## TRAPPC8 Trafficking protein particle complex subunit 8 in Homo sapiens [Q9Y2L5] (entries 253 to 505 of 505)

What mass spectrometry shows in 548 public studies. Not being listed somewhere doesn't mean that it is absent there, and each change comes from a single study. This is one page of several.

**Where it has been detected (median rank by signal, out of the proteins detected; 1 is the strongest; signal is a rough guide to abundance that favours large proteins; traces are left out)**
* lung — #3600 of 8800 (3 studies, 3400 to 4000)
* germinal vesicle oocytes — #3000 of 6000 (1 study)
* HAP1 cells — #3300 of 7100 (9 studies, middle half 2700 to 3800)
* WM239A cells — #3300 of 7200 (1 study)
* A375R cells — #2900 of 5600 (1 study)
* astrocytes (Homo sapiens with Severe acute respiratory syndrome coronavirus 2) — #2900 of 5600 (1 study)
* QH cells — #2300 of 3500 (1 study)
* Ishikawa cells — #3200 of 6800 (1 study)
* LNCaP cells — #3100 of 6300 (3 studies, 2200 to 3400)
* hepatic stellate cells — #3100 of 6400 (1 study)
* colon mucosa — #2800 of 4900 (1 study)
* hepatocyte-like cells — #2200 of 3300 (1 study)
* HaCaT cells (Homo sapiens with Human alphaherpesvirus 1) — #3000 of 5800 (1 study)
* choroid plexus organoids — #3100 of 6300 (1 study)
* dermal fibroblasts — #3200 of 6400 (3 studies, 3000 to 3900)
* MV4-11 cells — #3200 of 6700 (5 studies, 2300 to 3900)
* CA1 region of hippocampus — #2900 of 5300 (1 study)
* trophectoderm-like cells — #3700 of 8600 (1 study)
* endothelial colony forming cells — #3600 of 8300 (1 study)
* dermal microvascular endothelial cells — #3200 of 6700 (2 studies, 2300 to 4200)
* 22Rv1 cells — #3200 of 6300 (4 studies, 2600 to 4200)
* skull bone marrow — #2600 of 4300 (1 study)
* pheochromocytoma cells — #2400 of 3600 (1 study)
* granulosa cells — #2700 of 4600 (1 study)
* SK-OV-3 cells — #2800 of 4900 (2 studies, 2700 to 2900)
* colon — #3000 of 5600 (2 studies, 2000 to 4000)
* HFFF-TERT fibroblasts (Homo sapiens with human cytomegalovirus) — #3100 of 5800 (1 study)
* ileum — #2400 of 3500 (1 study)
* monocyte-derived mature dendritic cells (Homo sapiens with Human alphaherpesvirus 1) — #2500 of 3900 (1 study)
* astrocytes — #3000 of 5600 (1 study)
* exocrine pancreas — #3300 of 6700 (1 study)
* Kasumi-1 cells — #2800 of 4500 (3 studies, 2400 to 2800)
* SH-SY5Y cells — #3700 of 8000 (10 studies, middle half 2400 to 4700)
* skin organoid epidermis — #3500 of 7100 (1 study)
* iPS cells — #3500 of 7100 (2 studies, 2600 to 4400)
* astrocytes (Homo sapiens with Human immunodeficiency virus 1 with Severe acute respiratory syndrome coronavirus 2) — #3100 of 5600 (1 study)
* GAMG cells — #3500 of 7000 (2 studies, 3300 to 3700)
* medulloblastoma — #3700 of 7700 (2 studies, 3200 to 4200)
* SK-BR-3 cells — #3200 of 5700 (2 studies, 2600 to 3700)
* monocytes — #2600 of 3900 (1 study)
* MCF-7 cells — #3600 of 7400 (12 studies, middle half 3000 to 4300)
* SCaBER cells — #3100 of 5400 (1 study)
* soleus muscle — #3200 of 5800 (1 study)
* liver endothelial cells — #3900 of 8400 (1 study)
* A375 cells — #3500 of 6500 (8 studies, middle half 2700 to 4000)
* SCC13 cells — #2800 of 4400 (1 study)
* iPSC-derived cardiomyocytes — #4000 of 8600 (2 studies, 3500 to 4500)
* blood outgrowth endothelial cells — #3900 of 8300 (1 study)
* Hs 578T cells — #3200 of 5600 (2 studies, 3200 to 3300)
* colorectal tumor — #4300 of 10000 (1 study)
* hESC-derived organoids — #3600 of 7200 (1 study)
* A431 cells — #3800 of 7900 (1 study)
* cardiac endothelial cells — #4000 of 8400 (1 study)
* keratinocytes — #3000 of 4900 (1 study)
* HFF-1 cells — #3500 of 6500 (2 studies, 2800 to 4200)
* A549 cells — #3700 of 7300 (16 studies, middle half 3400 to 4000)
* aortic endothelial cells — #4000 of 8600 (1 study)
* SD-1 cells — #3300 of 5700 (1 study)
* HUVEC — #3800 of 7500 (4 studies, 2700 to 4500)
* H1299 cells — #3800 of 7500 (2 studies, 3400 to 4200)
* EGI-1 cells — #3300 of 5800 (1 study)
* ES-2 cells — #3000 of 4800 (1 study)
* LPS141 cells — #4000 of 8200 (1 study)
* SKOV3-IP1 cells — #3500 of 6300 (1 study)
* Burkitt lymphoma tumor — #3100 of 4900 (1 study)
* MCF10A cells — #3800 of 7300 (4 studies, 2700 to 4200)
* NCI-H1975 cells — #3900 of 7900 (1 study)
* kidney endothelial cells — #4100 of 8500 (1 study)
* neural stem cells — #4100 of 8400 (2 studies, 3500 to 4700)
* brain — #3500 of 6300 (1 study)
* lung endothelial cells — #4100 of 8500 (1 study)
* iPSC-derived endothelial cells — #3700 of 6700 (1 study)
* U2OS cells — #3900 of 7700 (6 studies, 2900 to 5600)
* Flp-In 293 cells — #3900 of 7700 (1 study)
* brain endothelial cells — #4100 of 8500 (1 study)
* PSN1 cells — #4200 of 8900 (1 study)
* glioblastoma cells — #3800 of 7200 (3 studies, 3700 to 4400)
* iPSC-derived cortical neurons — #3100 of 4600 (1 study)
* blastocyst — #3400 of 5800 (1 study)
* entorhinal cortex — #3100 of 4800 (1 study)
* nasal epithelium ALI culture — #3000 of 4300 (1 study)
* Jurkat cells — #3900 of 7500 (9 studies, middle half 3100 to 4400)
* cholangiocytes — #3900 of 7500 (1 study)
* JHOC-5 cells — #3800 of 6900 (2 studies, 2600 to 4900)
* A673 cells — #3500 of 5900 (2 studies, 3300 to 3700)
* nasal epithelium ALI culture (Homo sapiens with Severe acute respiratory syndrome coronavirus 2) — #3000 of 4300 (1 study)
* BLM cells — #4000 of 7700 (1 study)
* memory T cells — #3400 of 5500 (1 study)
* testis — #3500 of 5700 (1 study)
* transplanted colon organoids — #3100 of 4700 (1 study)
* intestinal epithelial cell monolayers — #3400 of 5500 (1 study)
* induced hepatocytes — #3500 of 5900 (1 study)
* cultured cancer cells — #4200 of 8300 (1 study)
* kidney cortex — #3600 of 6200 (1 study)
* cultured adipocytes — #3600 of 6000 (1 study)
* MNT-1 cells — #3500 of 5800 (2 studies, 2500 to 4600)
* medulloblastoma tumor — #4200 of 8300 (1 study)
* Ewing sarcoma xenograft tumors (Homo sapiens with Mus musculus) — #3500 of 5600 (1 study)
* KM12SM cells — #3800 of 6700 (1 study)
* H9 embryonic stem cells — #3200 of 4600 (1 study)
* RKO cells — #4000 of 7200 (2 studies, 2800 to 5100)
* NCI-H292 cells — #3600 of 6000 (1 study)
* thoracic aorta — #3900 of 6800 (1 study)
* SK-MEL-147 cells — #4200 of 8000 (1 study)
* GSC456 glioblastoma stem cells — #4000 of 7000 (1 study)
* RD cells — #4200 of 7700 (2 studies, 3200 to 5100)
* peripheral blood leukemia cells — #3600 of 5600 (2 studies, 3400 to 3800)
* LP-1 cells — #4300 of 8100 (1 study)
* microglia — #4000 of 7200 (1 study)
* HepG2 cells — #4300 of 8200 (9 studies, middle half 3400 to 4800)
* naive T cells — #3500 of 5400 (1 study)
* prostate cancer cells — #4700 of 9600 (1 study)
* skin fibroblasts — #3900 of 6500 (2 studies, 2200 to 5500)
* anterior lens capsule — #3600 of 5500 (1 study)
* OPM-2 cells — #4300 of 8100 (1 study)
* MEG-01 cells — #4100 of 7300 (2 studies, 3900 to 4300)
* head and neck squamous cell carcinoma tumor — #4600 of 9200 (1 study)
* colorectal cancer organoids — #3900 of 6300 (2 studies, 3500 to 4200)
* Huh7 cells — #4600 of 9000 (4 studies, 3100 to 6000)
* peripheral blood AML blasts — #3600 of 5500 (1 study)
* KM12C cells — #4000 of 6800 (1 study)
* RPMI-8226 cells — #3800 of 6200 (2 studies, 2600 to 5100)
* melanoma — #4200 of 7400 (2 studies, 3300 to 5100)
* hippocampal graft (Homo sapiens with Mus musculus) — #4300 of 7600 (1 study)
* CaOV3 cells — #3500 of 5000 (1 study)
* HEK293 Flp-In cells — #4500 of 8400 (1 study)
* metastatic pancreatic ductal adenocarcinoma tumor — #4100 of 7000 (1 study)
* DKFZ-BT66 cells — #3800 of 5700 (1 study)
* leukemic stem/progenitor cells — #4400 of 7800 (1 study)
* SK-MEL-2 cells — #4100 of 6600 (1 study)
* liver — #3700 of 5300 (5 studies, 2500 to 4000)
* A2780 cells — #4400 of 7300 (3 studies, 2200 to 4800)
* telencephalic organoids — #3900 of 5900 (1 study)
* myocardium — #3900 of 6000 (1 study)
* skin tumor — #4100 of 6500 (1 study)
* DKFZ-BT40 cells — #3900 of 5600 (1 study)
* A549 cells (Homo sapiens with Human adenovirus C serotype 5) — #3800 of 5600 (1 study)
* left ventricle — #4100 of 6200 (3 studies, 3000 to 4300)
* mobilized peripheral blood CD34+ cells — #4700 of 8300 (1 study)
* NCI-H1568 cells — #4400 of 7200 (1 study)
* prostate cancer organoids — #4400 of 7100 (1 study)
* brain microvascular endothelial cells — #4200 of 6500 (2 studies, 3600 to 4800)
* enteroids — #4100 of 6300 (1 study)
* proximal tubular epithelial cells — #4200 of 6400 (1 study)
* SW480 cells — #4600 of 7900 (1 study)
* Flp-In T-REx 293 cells — #4800 of 8300 (1 study)
* N/TERT-1 keratinocytes — #4400 of 6900 (1 study)
* T-REx-293 cells — #5000 of 8900 (1 study)
* SW620 cells — #4700 of 7900 (1 study)
* double-positive cells — #4000 of 5800 (1 study)
* LX-2 cells — #4600 of 7300 (2 studies, 4200 to 4900)
* QBI-293 cells — #4500 of 7000 (1 study)
* patient-derived tumoroids — #4300 of 6600 (1 study)
* H441 cells — #4800 of 7700 (2 studies)
* DLD-1 cells — #5200 of 9300 (2 studies, 5100 to 5300)
* pancreas — #4400 of 6400 (2 studies, 4300 to 4400)
* SW1990 cells — #4600 of 7000 (1 study)
* HMC3 cells — #5000 of 8200 (1 study)
* BJ-5ta cells — #4400 of 6400 (1 study)
* breast — #4700 of 7300 (1 study)
* neural progenitor cells — #4800 of 7500 (2 studies, 4600 to 5100)
* adrenal gland — #4800 of 6900 (2 studies, 4300 to 5300)
* liver metastasis — #4800 of 7000 (1 study)
* articular chondrocytes — #5000 of 7200 (1 study)
* gastric cancer cell lines — #5100 of 7500 (1 study)
* SK-N-BE(2) cells — #5100 of 7600 (1 study)
* SW1463 cells — #5600 of 8600 (1 study)
* HT-29 cells — #5800 of 9100 (3 studies, 3300 to 5900)
* MD55A3 cells — #5300 of 7700 (1 study)
* ovarian tumor — #5800 of 8900 (1 study)

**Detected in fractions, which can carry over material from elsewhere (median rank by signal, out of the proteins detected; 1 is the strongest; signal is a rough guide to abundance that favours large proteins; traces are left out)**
* HEK293 cells, polysome fractions 11-20 — #100 of 2300 (1 study)
* HEK293T cells, SEC61b-positive ER membrane vesicles — #440 of 1700 (1 study)
* MOLM-13 cells, mitochondria — #530 of 2100 (1 study)
* metastatic melanoma tissue, extracellular vesicles — #1000 of 6000 (1 study)
* angular gyrus, sarkosyl-insoluble fraction — #1200 of 7500 (1 study)
* fibroblasts, organelles — #1200 of 6700 (1 study)
* K562 cells, lysosomal insoluble fraction — #860 of 3600 (1 study)
* retinal pigment epithelium, mitochondria-enriched fraction — #930 of 4100 (1 study)
* fibroblasts, organelles (Homo sapiens with Murine respirovirus) — #1200 of 6700 (1 study)
* foreskin fibroblasts, cytoplasm — #1400 of 5900 (1 study)
* fibroblasts, cytosol (Homo sapiens with Murine respirovirus) — #1500 of 5900 (1 study)
* HEK293T cells, microsomes — #1600 of 6400 (1 study)
* fibroblasts, cytosol — #1600 of 6100 (1 study)

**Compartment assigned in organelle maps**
* cytosol, including cytoskeleton (UniProt gives Golgi) — HCC827 cells, U251 cells
* nucleus (UniProt gives Golgi) — NCI-H2009 cells
* high-density nucleosol, including ribosome (UniProt gives Golgi) — MCF7 cells
* endoplasmic reticulum/sarcoplasmic reticulum (UniProt gives Golgi) — iPSC-CMs

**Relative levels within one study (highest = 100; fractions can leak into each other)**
* Kupffer cells 100, hepatic stellate cells 35, liver sinusoidal endothelial cells 29, hepatocytes 11
* induced pluripotent stem cells 100, RKO cells 60, HT-29 cells 46
* MM1 cells 100, MM6 cells 84, Mono-Mac-6 cells 81, SKM-1 cells 81, down to SD-1 cells 32
* TT cells 100, COR-L24 cells 91, KYSE-270 cells 9, SU.86.86 cells 1
* HEK293T cells 100, Jurkat cells 64, SK-N-AS cells 59, CAL-33 cells 39
* HLF cells 100, HLE cells 94, SNU-387 cells 87, PH5CH hepatocytes 72, down to Huh7 cells 41
* K562 cells 100, Jurkat cells 94, SK-MEL-2 cells 81, A431 cells 71, down to NCI-H2030 cells 21
* PANC-1 cells 100, AsPC-1 cells 91, HPAC cells 90, MIA PaCa-2 cells 74, down to SW1990 cells 17
* HLF cells 100, HLE cells 95, SNU-387 cells 85, PH5CH-LTm cells 74, down to Huh7 cells 41
* fractions of HEK293T cells: SEC61b-positive ER membrane vesicles 100, microsomes 42, whole 37

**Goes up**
* 22Rv1 prostate cancer cells vs benign RWPE-1 cells, both in MEM — human 22Rv1 prostate cancer cells vs human RWPE-1 benign prostate epithelial cells — 2.2× (n=3)
* paraquat (100 µM, 24 h) vs untreated — primary human brain microvascular endothelial cells — 4.1× (n=3)
* day 7 of neuronal induction vs undifferentiated iPSCs — human iPSC-derived cells carrying doxycycline-inducible NGN2, cultured feeder-free — 1.6× (n=3)
* day 14 of neuronal induction vs undifferentiated iPSCs — human iPSC-derived cells carrying doxycycline-inducible NGN2, cultured feeder-free — 1.7× (n=3)
* 10-fold excess cysteine vs complete medium (24 h) — human K562 cells — 1.8× (n=4)
* IGF1 supplementation vs none, day 3 of differentiation — primary human myotubes differentiated in culture from skeletal muscle myoblasts in serum-free medium — 1.7× (n=4)
* day 10 vs day 1 of differentiation, without IGF1 — primary human myotubes differentiated in culture from skeletal muscle myoblasts in serum-free medium — 2.9× (n=4)
* day 10 vs day 1 of differentiation, with IGF1 — primary human myotubes differentiated in culture from skeletal muscle myoblasts in serum-free medium — 2.7× (n=4)
* day 3 vs day 0 of neuronal induction, 2D culture — human ReNcell neural stem cells differentiated into neurons — 1.4× (n=2)
* day 8 vs day 0 of neuronal induction, 2D culture — human ReNcell neural stem cells differentiated into neurons — 1.6× (n=2)
* day 18 vs day 0 of neuronal induction, 2D culture — human ReNcell neural stem cells differentiated into neurons — 1.5× (n=2)
* day 8 vs day 0 of neuronal induction, 3D culture — human ReNcell neural stem cells differentiated into neurons — 1.4× (n=2)
* day 18 vs day 0 of neuronal induction, 3D culture — human ReNcell neural stem cells differentiated into neurons — 1.7× (n=2)

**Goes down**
* thalidomide-degrader-resistant vs parental — human A1847 ovarian cancer cells — quantified only in parental (n=4)
* EBV infection (4 days) vs uninfected — primary B cells isolated from human peripheral blood and cultured — 1.5× (n=3)
* EBV infection (7 days) vs uninfected — primary B cells isolated from human peripheral blood and cultured — 1.5× (n=3)
* EBV infection (14 days) vs uninfected — primary B cells isolated from human peripheral blood and cultured — 1.5× (n=3)
* EBV infection (28 days) vs uninfected — primary B cells isolated from human peripheral blood and cultured — 1.5× (n=3)
* embryoid bodies vs iPSCs — embryoid bodies differentiated from human hi12 iPSCs vs human hi12 induced pluripotent stem cells — 1.4× (n=3)
* invasive carcinoma vs FOXJ1-negative epithelium — laser-microdissected epithelial cells from human fallopian tube lesions and high-grade serous carcinoma — 1.7× (n=6)
* CB039 (24 h) vs DMSO — human HCT-116 colon cancer cells — 1.5× (n=4)
* indisulam (24 h) vs DMSO — human HCT116 cells — 1.9× (n=6)
* narciclasine (24 h) vs DMSO — human HMC3 microglial cells — 1.8× (n=3)
* DMAG-17 (3 days) vs untreated — proliferative early-passage human IMR90 lung fibroblasts — 1.6× (n=3)
* day 7 of differentiation vs day 0 iPSCs — human Ff-I01 iPSCs differentiated into hepatocyte-like cells in 2D culture — 1.6× (n=3)
* day 9 of differentiation vs day 0 iPSCs — human Ff-I01 iPSCs differentiated into hepatocyte-like cells in 2D culture — 1.5× (n=3)
* day 11 of differentiation vs day 0 iPSCs — human Ff-I01 iPSCs differentiated into hepatocyte-like cells in 2D culture — 1.5× (n=3)
* day 13 of differentiation vs day 0 iPSCs — human Ff-I01 iPSCs differentiated into hepatocyte-like cells in 2D culture — 1.4× (n=3)
* day 17 of differentiation vs day 0 iPSCs — human Ff-I01 iPSCs differentiated into hepatocyte-like cells in 2D culture — 1.5× (n=2)
* chronic BRAF-inhibitor resistant vs parental, both DMSO-treated — human K029A melanoma cells — 1.3× (n=3)
* miR-143 mimic vs scrambled control miRNA — primary human retinal endothelial cells — 1.8× (n=4)

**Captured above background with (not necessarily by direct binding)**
* PIH1D1 BioID vs EGFP BioID, with FBS — streptavidin pull-downs of BioID-labelled proteins from human Flp-In T-REx 293 cells — quantified only in PIH1D1 FBS (n=3)
* PIH1D1 BioID vs EGFP BioID, starvation — streptavidin pull-downs of BioID-labelled proteins from human Flp-In T-REx 293 cells — quantified only in PIH1D1 starved (n=3)
* RPAP3 BioID vs EGFP BioID, with FBS — streptavidin pull-downs of BioID-labelled proteins from human Flp-In T-REx 293 cells — quantified only in RPAP3 FBS (n=3)
* Kir2.1 Δ314-315 mutant BioID vs transmembrane control BioID — BirA*-FLAG bait BioID streptavidin pull-downs from human Flp-In T-REx 293 cells — quantified only in Kir2.1 mutant (n=3)
* SH-SZT2 pull-down (starved) vs SH-GFP pull-down — anti-Strep pull-downs from human HEK293 Flp-In T-REx cells inducibly expressing SH-tagged bait — 8.1× (n=6)
* RIPK2-miniTurbo pull-down vs GFP-miniTurbo, both DMSO — streptavidin pull-downs of miniTurbo proximity labelling in human Flp-In T-REx 293 cells — 3.6× (n=3)
* IFNAR1-TurboID vs Lyn11-GFP-TurboID, both with IFN-α2 for 60 min — streptavidin pull-downs of biotinylated proteins from human MRC-5/hTERT lung fibroblasts expressing TurboID fusions — quantified only in IFNAR1 60 min (n=3)

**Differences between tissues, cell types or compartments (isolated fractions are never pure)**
* cancer-associated fibroblasts vs cancer cell lines — Homo sapiens — 2.7× higher (n=3)
* nucleus vs cytosol, resting cells — Homo sapiens CD4+ T cells — 3.4× lower (n=3)
* membrane/organelle fraction vs cytosol, resting cells — Homo sapiens CD4+ T cells — 2.6× lower (n=3)
* cultured fibroblasts vs cultured keratinocytes — Homo sapiens — 2× lower (n=5)
* foreskin fibroblasts vs HS980 embryonic stem cells — Homo sapiens — 1.3× higher (n=3)
* nuclear vs cytoplasmic fraction, mock-infected — Homo sapiens foreskin fibroblasts — 2× lower (n=3)
* hepatic stellate cells vs hepatocytes — Homo sapiens — 3.4× higher (n=3)
* HT-29 cells vs iPSCs — Homo sapiens — 2× lower (n=3)
* liver sinusoidal endothelial cells vs hepatocytes — Homo sapiens — 2.6× higher (n=3)
* nucleus vs cytosol — human neural stem cells — 2× lower (n=4)
* RKO cells vs iPSCs — Homo sapiens — 1.6× lower (n=3)

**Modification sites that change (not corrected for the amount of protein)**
* S237 phosphorylation (Q9Y2L5): additional 10% serum (10 min) vs untreated — human SU-DHL-4 cells — 1.6× higher (n=4)
* S259 phosphorylation (Q9Y2L5): 10% serum (10 min) vs untreated — human cardiac myocytes (HCM) in culture — 2.9× higher (n=4)
* S971 phosphorylation (Q9Y2L5): 30 min anti-IgM stimulation vs unstimulated, both with DMSO solvent — human BL-2 Burkitt lymphoma cells — 1.5× higher (n=2)
* Y248 phosphotyrosine (Q9Y2L5): BTK L528W vs wild-type BTK, both DMSO-treated — human TMD8 lymphoma cells expressing BTK — 1.4× lower (n=2)
* Y248 phosphotyrosine (Q9Y2L5): pirtobrutinib vs DMSO in wild-type BTK cells — human TMD8 lymphoma cells expressing BTK — 1.5× lower (n=2)
* Y248 phosphotyrosine (Q9Y2L5): pirtobrutinib vs DMSO in BTK L528W cells — human TMD8 lymphoma cells expressing BTK — 1.9× lower (n=3)
* Y260 phosphorylation (Q9Y2L5): 10% serum (10 min) vs untreated — human HaCaT cells — 7.4× higher (n=4)